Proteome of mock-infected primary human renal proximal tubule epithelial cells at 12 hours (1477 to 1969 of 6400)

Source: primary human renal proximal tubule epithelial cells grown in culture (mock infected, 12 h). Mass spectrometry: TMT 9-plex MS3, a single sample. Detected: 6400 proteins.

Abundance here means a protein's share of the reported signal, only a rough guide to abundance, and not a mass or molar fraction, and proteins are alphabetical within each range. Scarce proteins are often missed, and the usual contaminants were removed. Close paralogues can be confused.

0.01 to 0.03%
gene,description
AAMP,Angio-associated migratory cell protein
AASDHPPT,L-aminoadipate-semialdehyde dehydrogenase-phosphopantetheinyl transferase
ABCF3,ATP-binding cassette sub-family F member 3
ABHD11,sn-1-specific diacylglycerol lipase ABHD11
ABHD12,Lysophosphatidylserine lipase ABHD12
ABHD14B,Putative protein-lysine deacylase ABHD14B
ACAA1,"3-ketoacyl-CoA thiolase, peroxisomal"
ACBD3,Golgi resident protein GCP60
ACOT2,"Acyl-coenzyme A thioesterase 2, mitochondrial"
ACSF2,"Medium-chain acyl-CoA ligase ACSF2, mitochondrial"
ACSF3,"Malonate--CoA ligase ACSF3, mitochondrial"
ACTL6A,Actin-like protein 6A
ADSS2,Adenylosuccinate synthetase isozyme 2
AK5,Adenylate kinase isoenzyme 5
ALDH16A1,Aldehyde dehydrogenase family 16 member A1
ALG5,Dolichyl-phosphate beta-glucosyltransferase
ANAPC7,Anaphase-promoting complex subunit 7
ANK2,Ankyrin-2
ANKFY1,Rabankyrin-5
ANLN,Anillin
ANO6,Anoctamin-6
AP1B1,AP-1 complex subunit beta-1
AP3S1,AP-3 complex subunit sigma-1
ARFIP2,Arfaptin-2
ARHGEF28,Rho guanine nucleotide exchange factor 28
ARHGEF7,Rho guanine nucleotide exchange factor 7
ARID1A,AT-rich interactive domain-containing protein 1A
ARIH1,E3 ubiquitin-protein ligase ARIH1
ARPC5L,Actin-related protein 2/3 complex subunit 5-like protein
ASH2L,Set1/Ash2 histone methyltransferase complex subunit ASH2
ATAD1,Outer mitochondrial transmembrane helix translocase
ATOX1,Copper transport protein ATOX1
ATP12A,Potassium-transporting ATPase alpha chain 2
ATP6V1G1,V-type proton ATPase subunit G 1
ATXN10,Ataxin-10
ATXN2,Ataxin-2
B2M,Beta-2-microglobulin
BAG3,BAG family molecular chaperone regulator 3
BAIAP2,Brain-specific angiogenesis inhibitor 1-associated protein 2
BCAR1,Breast cancer anti-estrogen resistance protein 1
BCAS2,Pre-mRNA-splicing factor SPF27
BCAT2,"Branched-chain-amino-acid aminotransferase, mitochondrial"
BCKDK,Branched-chain alpha-ketoacid dehydrogenase kinase
BCL2L13,Bcl-2-like protein 13
BICD2,Protein bicaudal D homolog 2
BOD1L1,Biorientation of chromosomes in cell division protein 1-like 1
BPTF,Nucleosome-remodeling factor subunit BPTF
BZW2,eIF5-mimic protein 1
C3,Complement C3
CA12,Carbonic anhydrase 12
CAMSAP2,Calmodulin-regulated spectrin-associated protein 2
CARM1,Histone-arginine methyltransferase CARM1
CARS2,"Probable cysteine--tRNA ligase, mitochondrial"
CBX3,Chromobox protein homolog 3
CC2D1A,Coiled-coil and C2 domain-containing protein 1A
CCDC186,Coiled-coil domain-containing protein 186
CCDC90B,"Coiled-coil domain-containing protein 90B, mitochondrial"
CD151,CD151 antigen
CDC73,Parafibromin
CDK11B,Cyclin-dependent kinase 11B
CDKN2AIP,CDKN2A-interacting protein
CDV3,Protein CDV3 homolog
CELF1,CUGBP Elav-like family member 1
CERT1,Ceramide transfer protein
CETN2,Centrin-2
CFL2,Cofilin-2
CHAMP1,Chromosome alignment-maintaining phosphoprotein 1
CHD2,Chromodomain-helicase-DNA-binding protein 2
CHD3,Chromodomain-helicase-DNA-binding protein 3
CHERP,Calcium homeostasis endoplasmic reticulum protein
CLASP2,CLIP-associating protein 2
CLTB,Clathrin light chain B
CMBL,Carboxymethylenebutenolidase homolog
COG7,Conserved oligomeric Golgi complex subunit 7
COX5A,"Cytochrome c oxidase subunit 5A, mitochondrial"
COX7A2,"Cytochrome c oxidase subunit 7A2, mitochondrial"
CPNE3,Copine-3
CPOX,"Oxygen-dependent coproporphyrinogen-III oxidase, mitochondrial"
CRAT,Carnitine O-acetyltransferase
CRKL,Crk-like protein
CRMP1,Dihydropyrimidinase-related protein 1
CRTAP,Cartilage-associated protein
CSK,Tyrosine-protein kinase CSK
CSNK2A1,Casein kinase II subunit alpha
CTCF,Transcriptional repressor CTCF
CTNNA2,Catenin alpha-2
CTPS1,CTP synthase 1
CTR9,RNA polymerase-associated protein CTR9 homolog
CTSC,Dipeptidyl peptidase 1
CTSH,Pro-cathepsin H
CUL1,Cullin-1
CUX1,Homeobox protein cut-like 1
DARS2,"Aspartate--tRNA ligase, mitochondrial"
DBT,"Lipoamide acyltransferase component of branched-chain alpha-keto acid dehydrogenase complex, mitochondrial"
DCTD,Deoxycytidylate deaminase
DCTN3,Dynactin subunit 3
DCTN4,Dynactin subunit 4
DDOST,Dolichyl-diphosphooligosaccharide--protein glycosyltransferase 48 kDa subunit
DDX24,ATP-dependent RNA helicase DDX24
DDX42,ATP-dependent RNA helicase DDX42
DDX50,ATP-dependent RNA helicase DDX50
DDX6,Probable ATP-dependent RNA helicase DDX6
DENND10,DENN domain-containing protein 10
DENR,Density-regulated protein
DES,Desmin
DGKA,Diacylglycerol kinase alpha
DHRS4,Dehydrogenase/reductase SDR family member 4
DICER1,Endoribonuclease Dicer
DIP2B,Disco-interacting protein 2 homolog B
DIS3L2,DIS3-like exonuclease 2
DMXL1,DmX-like protein 1
DNAJA1,DnaJ homolog subfamily A member 1
DNTTIP2,Deoxynucleotidyltransferase terminal-interacting protein 2
DOCK1,Dedicator of cytokinesis protein 1
DRG1,Developmentally-regulated GTP-binding protein 1
DTX3L,E3 ubiquitin-protein ligase DTX3L
DTYMK,Thymidylate kinase
DYNLL1,"Dynein light chain 1, cytoplasmic"
DYNLL2,"Dynein light chain 2, cytoplasmic"
EBNA1BP2,Probable rRNA-processing protein EBP2
ECI2,Enoyl-CoA delta isomerase 2
EDC4,Enhancer of mRNA-decapping protein 4
EHD4,EH domain-containing protein 4
EIF4A3,Eukaryotic initiation factor 4A-III
ELAC2,Zinc phosphodiesterase ELAC protein 2
ELOC,Elongin-C
ELP1,Elongator complex protein 1
EMC1,ER membrane protein complex subunit 1
EMC8,ER membrane protein complex subunit 8
ENSA,Alpha-endosulfine
EPB41L1,Band 4.1-like protein 1
EPB41L5,Band 4.1-like protein 5
EPN1,Epsin-1
EPS15,Epidermal growth factor receptor substrate 15
ERO1A,ERO1-like protein alpha
EXOC3,Exocyst complex component 3
F11R,Junctional adhesion molecule A
FAHD1,"Oxaloacetate tautomerase FAHD1, mitochondrial"
FAHD2A,"Oxaloacetate tautomerase FAHD2A, mitochondrial"
FAM114A1,Protein NOXP20
FAM114A2,Protein FAM114A2
FAM3C,Protein FAM3C
FARSA,Phenylalanine--tRNA ligase alpha subunit
FBL,rRNA 2'-O-methyltransferase fibrillarin
FBN1,Fibrillin-1
FEN1,Flap endonuclease 1
FHL1,Four and a half LIM domains protein 1
FILIP1,Filamin-A-interacting protein 1
FKBP2,Peptidyl-prolyl cis-trans isomerase FKBP2
FN3KRP,Ketosamine-3-kinase
FNDC3B,Fibronectin type III domain-containing protein 3B
FOCAD,Focadhesin
FUCA2,Plasma alpha-L-fucosidase
GAK,Cyclin-G-associated kinase
GATAD2A,Transcriptional repressor p66-alpha
GBP1,Guanylate-binding protein 1
GDF15,Growth/differentiation factor 15
GGCT,Gamma-glutamylcyclotransferase
GGH,Gamma-glutamyl hydrolase
GMPR2,GMP reductase 2
GNA11,Guanine nucleotide-binding protein subunit alpha-11
GNL1,Guanine nucleotide-binding protein-like 1
GNL2,Nucleolar GTP-binding protein 2
GOLGA5,Golgin subfamily A member 5
GOLM1,Golgi membrane protein 1
GOPC,Golgi-associated PDZ and coiled-coil motif-containing protein
GPC4,Glypican-4
GPHN,Gephyrin
GPRC5C,G-protein coupled receptor family C group 5 member C
GPX4,Phospholipid hydroperoxide glutathione peroxidase GPX4
GRIPAP1,GRIP1-associated protein 1
GRN,Progranulin
GSDME,Gasdermin-E
GTF2E2,Transcription initiation factor IIE subunit beta
GTF2F2,General transcription factor IIF subunit 2
GUSB,Beta-glucuronidase
GYS1,"Glycogen [starch] synthase, muscle"
HBS1L,HBS1-like protein
hCG_1984214,Small ribosomal subunit protein uS17m
HDAC1,Histone deacetylase 1
HEBP1,Heme-binding protein 1
HEBP2,Heme-binding protein 2
HIBADH,"3-hydroxyisobutyrate dehydrogenase, mitochondrial"
HMBS,Porphobilinogen deaminase
HMGA1,High mobility group protein HMG-I/HMG-Y
HMGB2,High mobility group protein B2
HNRNPA0,Heterogeneous nuclear ribonucleoprotein A0
HPCAL1,Hippocalcin-like protein 1
HPRT1,Hypoxanthine-guanine phosphoribosyltransferase
HSD17B11,Estradiol 17-beta-dehydrogenase 11
HSPA12A,Heat shock 70 kDa protein 12A
HTT,Huntingtin
IDH3A,"Isocitrate dehydrogenase [NAD] subunit alpha, mitochondrial"
IDH3B,"Isocitrate dehydrogenase [NAD] subunit beta, mitochondrial"
IFIT5,Interferon-induced protein with tetratricopeptide repeats 5
IKBKB,Inhibitor of nuclear factor kappa-B kinase subunit beta
IL18,Interleukin-18
ILF2,Interleukin enhancer-binding factor 2
ILVBL,2-hydroxyacyl-CoA lyase 2
INTS3,Integrator complex subunit 3
ISYNA1,Inositol-3-phosphate synthase 1
ITGA5,Integrin alpha-5
ITPA,Inosine triphosphate pyrophosphatase
ITPRID2,Protein ITPRID2
KDM3B,Lysine-specific demethylase 3B
KIF1B,Kinesin-like protein KIF1B
KLC4,Kinesin light chain 4
LAMTOR2,Ragulator complex protein LAMTOR2
LARP4B,La-related protein 4B
LARP7,La-related protein 7
LEMD3,Inner nuclear membrane protein Man1
LGALS3BP,Galectin-3-binding protein
LIG3,DNA ligase 3
LIMCH1,LIM and calponin homology domains-containing protein 1
LIN7C,Protein lin-7 homolog C
LMAN2,Vesicular integral-membrane protein VIP36
LMO7,LIM domain only protein 7
LRP1,Prolow-density lipoprotein receptor-related protein 1
LTN1,E3 ubiquitin-protein ligase listerin
MACROD1,ADP-ribose glycohydrolase MACROD1
MAD1L1,Mitotic spindle assembly checkpoint protein MAD1
MALT1,Mucosa-associated lymphoid tissue lymphoma translocation protein 1
MAN2B1,Lysosomal alpha-mannosidase
MANBA,Beta-mannosidase
MAOB,Amine oxidase [flavin-containing] B
MAP7D1,MAP7 domain-containing protein 1
MAPKAPK3,MAP kinase-activated protein kinase 3
MAPRE1,Microtubule-associated protein RP/EB family member 1
MAPRE2,Microtubule-associated protein RP/EB family member 2
MARCKS,Myristoylated alanine-rich C-kinase substrate
MBOAT7,Membrane-bound acylglycerophosphatidylinositol O-acyltransferase MBOAT7
MCAM,Cell surface glycoprotein MUC18
MCCC1,"Methylcrotonoyl-CoA carboxylase subunit alpha, mitochondrial"
MCM2,DNA replication licensing factor MCM2
MCM4,DNA replication licensing factor MCM4
MCM7,DNA replication licensing factor MCM7
MCMBP,Mini-chromosome maintenance complex-binding protein
MCTS1,Malignant T-cell-amplified sequence 1
MEAK7,MTOR-associated protein MEAK7
MECR,"Enoyl-[acyl-carrier-protein] reductase, mitochondrial"
MED17,Mediator of RNA polymerase II transcription subunit 17
MEMO1,Protein MEMO1
METAP1,Methionine aminopeptidase 1
MFGE8,Lactadherin
MFN1,Mitofusin-1
MICOS13,MICOS complex subunit MIC13
MMAA,"Methylmalonic aciduria type A protein, mitochondrial"
MMP14,Matrix metalloproteinase-14
MMUT,"Methylmalonyl-CoA mutase, mitochondrial"
MOV10,Helicase MOV-10
MPDZ,Multiple PDZ domain protein
MPRIP,Myosin phosphatase Rho-interacting protein
MRE11,Double-strand break repair protein MRE11
MROH1,Maestro heat-like repeat-containing protein family member 1
MRPL19,Large ribosomal subunit protein bL19m
MRPS23,Small ribosomal subunit protein mS23
MRPS31,Small ribosomal subunit protein mS31
MRPS9,Small ribosomal subunit protein uS9m
MSH6,DNA mismatch repair protein Msh6
MTAP,S-methyl-5'-thioadenosine phosphorylase
MTCH2,Mitochondrial carrier homolog 2
MTMR6,"Phosphatidylinositol-3,5-bisphosphate 3-phosphatase MTMR6"
MTX2,Metaxin-2
NAA35,"N-alpha-acetyltransferase 35, NatC auxiliary subunit"
NAE1,NEDD8-activating enzyme E1 regulatory subunit
NAGK,N-acetyl-D-glucosamine kinase
NAPA,Alpha-soluble NSF attachment protein
NAPRT,Nicotinate phosphoribosyltransferase
NBEA,Neurobeachin
NBN,Nibrin
NCEH1,Neutral cholesterol ester hydrolase 1
NDRG1,Protein NDRG1
NDUFA10,"NADH dehydrogenase [ubiquinone] 1 alpha subcomplex subunit 10, mitochondrial"
NDUFAF2,NADH dehydrogenase [ubiquinone] 1 alpha subcomplex assembly factor 2
NDUFS4,"NADH dehydrogenase [ubiquinone] iron-sulfur protein 4, mitochondrial"
NDUFS8,"NADH dehydrogenase [ubiquinone] iron-sulfur protein 8, mitochondrial"
NDUFV3,"NADH dehydrogenase [ubiquinone] flavoprotein 3, mitochondrial"
NEDD8-MDP1,Magnesium-dependent phosphatase 1
NEK6,Serine/threonine-protein kinase Nek6
NFS1,Cysteine desulfurase
NHSL3,NHS-like protein 3
NIT1,Deaminated glutathione amidase
NMT2,Glycylpeptide N-tetradecanoyltransferase 2
NOL11,Nucleolar protein 11
NPC2,NPC intracellular cholesterol transporter 2
NPLOC4,Nuclear protein localization protein 4 homolog
NRCAM,Neuronal cell adhesion molecule
NUDCD3,NudC domain-containing protein 3
NUP210,Nuclear pore membrane glycoprotein 210
OGT,UDP-N-acetylglucosamine--peptide N-acetylglucosaminyltransferase 110 kDa subunit
OSBPL8,Oxysterol-binding protein-related protein 8
OSTM1,Osteopetrosis-associated transmembrane protein 1
OXR1,Oxidation resistance protein 1
OXSR1,Serine/threonine-protein kinase OSR1
P4HA2,Prolyl 4-hydroxylase subunit alpha-2
PADI2,Protein-arginine deiminase type-2
PALLD,Palladin
PAPSS1,Bifunctional 3'-phosphoadenosine 5'-phosphosulfate synthase 1
PATJ,InaD-like protein
PBXIP1,Pre-B-cell leukemia transcription factor-interacting protein 1
PC,"Pyruvate carboxylase, mitochondrial"
PCYOX1,Prenylcysteine oxidase 1
PDAP1,28 kDa heat- and acid-stable phosphoprotein
PDPR,"Pyruvate dehydrogenase phosphatase regulatory subunit, mitochondrial"
PDXK,Pyridoxal kinase
PEX14,Peroxisomal membrane protein PEX14
PEX19,Peroxisomal biogenesis factor 19
PFDN2,Prefoldin subunit 2
PGP,Glycerol-3-phosphate phosphatase
PHKB,Phosphorylase b kinase regulatory subunit beta
PHLDB1,Pleckstrin homology-like domain family B member 1
PI4K2A,Phosphatidylinositol 4-kinase type 2-alpha
PIK3R1,Phosphatidylinositol 3-kinase regulatory subunit alpha
PIKFYVE,1-phosphatidylinositol 3-phosphate 5-kinase
PIP4K2A,Phosphatidylinositol 5-phosphate 4-kinase type-2 alpha
PLBD2,Putative phospholipase B-like 2
PLCG1,"1-phosphatidylinositol 4,5-bisphosphate phosphodiesterase gamma-1"
PLEKHA2,Pleckstrin homology domain-containing family A member 2
PLPBP,Pyridoxal phosphate homeostasis protein
PNN,Pinin
PNP,Purine nucleoside phosphorylase
PNPO,Pyridoxine-5'-phosphate oxidase
POLR1A,DNA-directed RNA polymerase I subunit RPA1
POLR2B,DNA-directed RNA polymerase II subunit RPB2
POLR3A,DNA-directed RNA polymerase III subunit RPC1
POP1,Ribonucleases P/MRP protein subunit POP1
PPM1B,Protein phosphatase 1B
PPP1R7,Protein phosphatase 1 regulatory subunit 7
PPP1R9A,Neurabin-1
PPP2R2A,Serine/threonine-protein phosphatase 2A 55 kDa regulatory subunit B alpha isoform
PPP2R5D,Serine/threonine-protein phosphatase 2A 56 kDa regulatory subunit delta isoform
PRCP,Lysosomal Pro-X carboxypeptidase
PREPL,Prolyl endopeptidase-like
PRKAR1A,cAMP-dependent protein kinase type I-alpha regulatory subunit
PRPF4,U4/U6 small nuclear ribonucleoprotein Prp4
PRPF40A,Pre-mRNA-processing factor 40 homolog A
PRPS1,Ribose-phosphate pyrophosphokinase 1
PRRC2B,Protein PRRC2B
PSIP1,PC4 and SFRS1-interacting protein
PSMB2,Proteasome subunit beta type-2
PSMB4,Proteasome subunit beta type-4
PSMB5,Proteasome subunit beta type-5
PSMD8,26S proteasome non-ATPase regulatory subunit 8
PTCD3,Small ribosomal subunit protein mS39
PTGES2,Prostaglandin E synthase 2
PTGFRN,Prostaglandin F2 receptor negative regulator
PUM3,Pumilio homolog 3
PYCR2,Pyrroline-5-carboxylate reductase 2
QDPR,Dihydropteridine reductase
RAB14,Ras-related protein Rab-14
RAB5C,Ras-related protein Rab-5C
RABL6,Rab-like protein 6
RAC1,Ras-related C3 botulinum toxin substrate 1
RAE1,mRNA export factor RAE1
RANBP1,Ran-specific GTPase-activating protein
RANBP3,Ran-binding protein 3
RASAL2,Ras GTPase-activating protein nGAP
RBCK1,RanBP-type and C3HC4-type zinc finger-containing protein 1
RBM10,RNA-binding protein 10
RBM17,Splicing factor 45
RBM26,RNA-binding protein 26
RCC1,Regulator of chromosome condensation
RCC2,Protein RCC2
RELA,Transcription factor p65
RELCH,RAB11-binding protein RELCH
RER1,Protein RER1
RIGI,Antiviral innate immune response receptor RIG-I
RP2,Protein XRP2
RPL36,Large ribosomal subunit protein eL36
RPS26,Small ribosomal subunit protein eS26
RPS28,Small ribosomal subunit protein eS28
RPSA,Small ribosomal subunit protein uS2
RRAS,Ras-related protein R-Ras
RRP1B,Ribosomal RNA processing protein 1 homolog B
RTCA,RNA 3'-terminal phosphate cyclase
RTF1,RNA polymerase-associated protein RTF1 homolog
RTKN,Rhotekin
RTN4,Reticulon-4
S100A10,Protein S100-A10
S100A13,Protein S100-A13
S100A16,Protein S100-A16
SAFB,Scaffold attachment factor B1
SAFB2,Scaffold attachment factor B2
SART1,U4/U6.U5 tri-snRNP-associated protein 1
SCCPDH,Saccharopine dehydrogenase-like oxidoreductase
SCRIB,Protein scribble homolog
SCRN1,Secernin-1
SCYL2,SCY1-like protein 2
SDAD1,Protein SDA1 homolog
SEC14L2,SEC14-like protein 2
SEC24D,Protein transport protein Sec24D
SEC63,Translocation protein SEC63 homolog
SEL1L,Protein sel-1 homolog 1
SEPHS1,"Selenide, water dikinase 1"
SEPTIN4,Septin-4
SEPTIN8,Septin-8
SERPINB8,Serpin B8
SF3B5,Splicing factor 3B subunit 5
SFN,14-3-3 protein sigma
SFXN3,Sideroflexin-3
SGTA,Small glutamine-rich tetratricopeptide repeat-containing protein alpha
SIN3A,Paired amphipathic helix protein Sin3a
SIPA1L1,Signal-induced proliferation-associated 1-like protein 1
SIRPA,Tyrosine-protein phosphatase non-receptor type substrate 1
SLC16A3,Monocarboxylate transporter 4
SLC25A10,Mitochondrial dicarboxylate carrier
SLMAP,Sarcolemmal membrane-associated protein
SMARCA2,SWI/SNF-related matrix-associated actin-dependent regulator of chromatin subfamily A member 2
SMC2,Structural maintenance of chromosomes protein 2
SMC4,Structural maintenance of chromosomes protein 4
SMCHD1,Structural maintenance of chromosomes flexible hinge domain-containing protein 1
SMPDL3B,Acid sphingomyelinase-like phosphodiesterase 3b
SMTN,Smoothelin
SNF8,Vacuolar-sorting protein SNF8
SNRPB,Small nuclear ribonucleoprotein-associated proteins B and B'
SNX9,Sorting nexin-9
SORBS2,Sorbin and SH3 domain-containing protein 2
SPG21,Maspardin
SPTBN4,"Spectrin beta chain, non-erythrocytic 4"
SRM,Spermidine synthase
SRSF1,Serine/arginine-rich splicing factor 1
STAMBP,STAM-binding protein
STAT6,Signal transducer and activator of transcription 6
STK39,STE20/SPS1-related proline-alanine-rich protein kinase
STRN,Striatin
STX12,Syntaxin-12
STXBP1,Syntaxin-binding protein 1
SUB1,Activated RNA polymerase II transcriptional coactivator p15
SUMF2,Sulfatase-modifying factor 2
SUPV3L1,"ATP-dependent RNA helicase SUPV3L1, mitochondrial"
SYAP1,Synapse-associated protein 1
TAGLN,Transgelin
TATDN1,Putative deoxyribonuclease TATDN1
TBC1D15,TBC1 domain family member 15
TBC1D4,TBC1 domain family member 4
TBCB,Tubulin-folding cofactor B
TFAM,"Transcription factor A, mitochondrial"
TIMM9,Mitochondrial import inner membrane translocase subunit Tim9
TM9SF3,Transmembrane 9 superfamily member 3
TMA7,Translation machinery-associated protein 7
TMEM109,Voltage-gated monoatomic cation channel TMEM109
TMEM214,Transmembrane protein 214
TMEM30A,Cell cycle control protein 50A
TMT1B,Thiol S-methyltransferase TMT1B
TNRC6B,Trinucleotide repeat-containing gene 6B protein
TNS3,Tensin-3
TOMM34,Mitochondrial import receptor subunit TOM34
TOP2A,DNA topoisomerase 2-alpha
TRAPPC8,Trafficking protein particle complex subunit 8
TRIOBP,TRIO and F-actin-binding protein
TRIP4,Activating signal cointegrator 1
TRIP6,Thyroid receptor-interacting protein 6
TRMT10C,tRNA methyltransferase 10 homolog C
TRMT112,Multifunctional methyltransferase subunit TRM112-like protein
TRMT5,tRNA (guanine(37)-N(1))-methyltransferase
TRNT1,"CCA tRNA nucleotidyltransferase 1, mitochondrial"
TSPO,Translocator protein
TSTD1,Thiosulfate:glutathione sulfurtransferase
TTC4,Tetratricopeptide repeat protein 4
TWF2,Twinfilin-2
TXNDC9,Thioredoxin domain-containing protein 9
UBAP1,Ubiquitin-associated protein 1
UBAP2L,Ubiquitin-associated protein 2-like
UBASH3B,Ubiquitin-associated and SH3 domain-containing protein B
UBE2M,NEDD8-conjugating enzyme Ubc12
UBR1,E3 ubiquitin-protein ligase UBR1
UBR2,E3 ubiquitin-protein ligase UBR2
UBXN4,UBX domain-containing protein 4
UFC1,Ubiquitin-fold modifier-conjugating enzyme 1
UFD1,Ubiquitin recognition factor in ER-associated degradation protein 1
UGT1A6,UDP-glucuronosyltransferase 1A6
UGT1A9,UDP-glucuronosyltransferase 1A9
UPF2,Regulator of nonsense transcripts 2
UTP14A,U3 small nucleolar RNA-associated protein 14 homolog A
VIPAS39,Spermatogenesis-defective protein 39 homolog
VPS18,Vacuolar protein sorting-associated protein 18 homolog
VPS33A,Vacuolar protein sorting-associated protein 33A
VPS36,Vacuolar protein-sorting-associated protein 36
VPS45,Vacuolar protein sorting-associated protein 45
VPS4A,Vacuolar protein sorting-associated protein 4A
VPS53,Vacuolar protein sorting-associated protein 53 homolog
WBP11,WW domain-binding protein 11
WDR26,WD repeat-containing protein 26
WDR3,WD repeat-containing protein 3
WDR37,WD repeat-containing protein 37
WDR44,WD repeat-containing protein 44
WDSUB1,"WD repeat, SAM and U-box domain-containing protein 1"
XPO5,Exportin-5
YES1,Tyrosine-protein kinase Yes
YKT6,Synaptobrevin homolog YKT6
YTHDF2,YTH domain-containing family protein 2
YTHDF3,YTH domain-containing family protein 3
ZDHHC5,Palmitoyltransferase ZDHHC5